DENN domain-containing protein 1C (Dennd1c) in Mus musculus

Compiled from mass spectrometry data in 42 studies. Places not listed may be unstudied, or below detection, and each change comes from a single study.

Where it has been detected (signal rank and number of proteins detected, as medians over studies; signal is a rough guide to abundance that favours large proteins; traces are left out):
  naive CD4+ T cells: rank 1200 of 4200 (2 studies, 880 to 1500)
  induced regulatory T cells: rank 1600 of 3800 (1 study)
  activated CD4+ T cells: rank 2300 of 4800 (1 study)
  mast cells: rank 2800 of 6600 (1 study)
  B cells: rank 3200 of 6800 (2 studies)
  microglia: rank 4000 of 8500 (2 studies, 2900 to 5000)
  γδT17 cells: rank 3300 of 6100 (1 study)
  natural killer cells: rank 2900 of 4600 (1 study)
  CD8+ T cells: rank 3500 of 6700 (3 studies, 2900 to 4200)
  bone marrow neutrophils: rank 2900 of 4200 (1 study)
  CD4+ T cells: rank 3800 of 7100 (5 studies, 2600 to 4700)
  blood myeloid cells: rank 3500 of 6000 (1 study)
  spleen B cells: rank 3600 of 5900 (2 studies, 3100 to 4100)
  activated B cells: rank 4100 of 7800 (2 studies, 3800 to 4400)
  activated splenocytes: rank 3300 of 5000 (1 study)
  cytotoxic T cells: rank 4000 of 6700 (2 studies, 3600 to 4400)
  T cells: rank 4100 of 6800 (2 studies, 3600 to 4600)
  Th2 cells: rank 4500 of 7200 (2 studies, 4300 to 4800)
  lymph node T cells: rank 4600 of 7000 (1 study)
  spleen: rank 5000 of 8300 (3 studies, 4200 to 5300)
  thymus: rank 5200 of 8000 (1 study)
  spinal cord macrophages: rank 5400 of 8400 (1 study)

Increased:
  Compound 27 Elovl1 inhibitor (5 days) vs vehicle [cytoplasmic fraction of bone marrow cells from INR leukemic mice co-cultured with bone marrow endothelial cells]: 1.6x (n=3)
  4 weeks vs 1 week of age [spleen of C57BL/6J mice]: 2.7x (n=10)

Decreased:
  LPS + IL-4 stimulation vs naive [primary B cells from mouse lymph nodes, activated in culture]: 4x (n=3)
  activated vs naive [primary B cells from mouse lymph nodes]: 8.7x (n=3)
  LPS and IL-4 (24 h) vs naive [CD19+ B cells sorted from lymph nodes of adult C57BL/6 mice]: 1.9x (n=3)
  TLR9 ligand added vs none, in wild-type B cells stimulated with anti-IgM and anti-CD40 [splenic CD23+ B cells from mice, purified and stimulated in vitro]: 1.5x (n=4)
  TLR9 ligand added vs none, in Rock1 knockout B cells stimulated with anti-IgM and anti-CD40 [splenic CD23+ B cells from mice, purified and stimulated in vitro]: 1.4x (n=4)
  anti-CD40 (40 h) vs naive [B cells purified from lymph nodes of adult C57BL/6 mice]: 2.8x (n=3)
  anti-CD40 + IL-4 (40 h) vs naive [B cells purified from lymph nodes of adult C57BL/6 mice]: 6.3x (n=3)
  anti-IgM (40 h) vs naive [B cells purified from lymph nodes of adult C57BL/6 mice]: 11x (n=3)
  anti-IgM + anti-CD40 (40 h) vs naive [B cells purified from lymph nodes of adult C57BL/6 mice]: 20x (n=3); this study has 2 more such comparisons
  methyl beta-cyclodextrin (6 h) vs vehicle [membrane fraction of bone marrow cells from INR leukemic mice cultured ex vivo]: 2.2x (n=3)
  CD3/CD28 activation for 24 h vs non-stimulated, empty vector [primary CD4+ T cells from mice transduced with an empty vector]: 2.7x (n=4)
  CD3/CD28 activation for 48 h vs non-stimulated, empty vector [primary CD4+ T cells from mice transduced with an empty vector]: 2.6x (n=4)
  CD3/CD28 stimulation for 48 h vs not stimulated, Foxk1 knockout [CD8+ T cells from wild-type mice]: 3.4x (n=4)
  APP NL-G-F knock-in vs wild type, 12 months old [CD11b-positive microglia isolated from cerebrum of mice]: 1.7x (n=3)
  cold (5 °C) vs thermoneutral (30 °C), 3 weeks [subcutaneous white adipose tissue of male C57BL/6J mice]: 2.5x (n=5)

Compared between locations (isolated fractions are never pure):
  pDC vs cDC2 [Mus musculus]: 1.7x lower (n=4)

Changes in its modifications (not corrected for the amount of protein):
  S609 phosphorylation (Q8CFK6): 4OHT induction of cRAF-ErT2 (2 h) vs non-induced, both with DMSO [Erk1-knockout, Erk2-null mouse embryonic stem cells expressing analogue-sensitive Erk2 Q103A and inducible cRAF-ErT2]: 1.4x lower (n=3)
  S665 phosphorylation (Q8CFK6): JAK2 V617F vs wild-type JAK2, both untreated [mouse Ba/F3 pro-B cells expressing JAK2]: quantified only in V617F untreated (n=4)
  S699 phosphorylation (Q8CFK6): quizartinib (24 h) vs untreated [mouse Ba/F3 cells expressing FLT3-ITD with the insertion in the juxtamembrane domain]: 2.5x higher (n=4)
  S703 phosphorylation (Q8CFK6): ruxolitinib and EPO vs EPO alone, wild-type JAK2 [mouse Ba/F3 pro-B cells expressing JAK2]: 3.9x lower (n=4)
  S722 phosphorylation (Q8CFK6): EPO vs untreated, wild-type JAK2 [mouse Ba/F3 pro-B cells expressing JAK2]: 2.8x higher (n=4)
  S725 phosphorylation (Q8CFK6): Ybx1 shRNA knockdown vs non-targeting shRNA [mouse Ba/F3 pro-B cells expressing JAK2 V617F]: 1.8x higher (n=4)